Title: IL36B (Interleukin-36 beta), Homo sapiens [Q9NZH7]

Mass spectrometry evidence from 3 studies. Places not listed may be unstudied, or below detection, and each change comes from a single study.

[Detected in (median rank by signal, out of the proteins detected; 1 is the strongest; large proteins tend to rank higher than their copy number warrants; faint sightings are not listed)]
- stratum corneum  rank 1500 of 3500 (1 study)
- skin  rank 2300 of 3400 (1 study)
- organotypic epidermis  rank 4500 of 6700 (1 study)

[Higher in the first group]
- skin tape strips from adults with moderate-to-severe atopic dermatitis, abrocitinib arm; abrocitinib 4 weeks vs before treatment, lesional skin: 1.8× (n=11)